Title: LNPK (Endoplasmic reticulum junction formation protein lunapark) in Gallus gallus [A0A1D5PNA3]

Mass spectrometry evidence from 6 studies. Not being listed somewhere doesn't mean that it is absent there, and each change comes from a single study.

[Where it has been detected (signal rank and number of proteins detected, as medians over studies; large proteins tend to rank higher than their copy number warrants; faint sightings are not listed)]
- brain [#1200 of 6300 (1 study)]
- bursa of Fabricius (Gallus gallus with Reticuloendotheliosis virus) [#1300 of 5600 (1 study)]
- chondrogenic micromass culture [#1700 of 5900 (1 study)]
- embryonic fibroblasts [#1200 of 2300 (1 study)]
- midbrain [#2100 of 5800 (1 study)]

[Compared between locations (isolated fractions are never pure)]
- Gallus gallus embryo cells | migrasomes (collagen) vs cell body | 1.5× higher (n=3)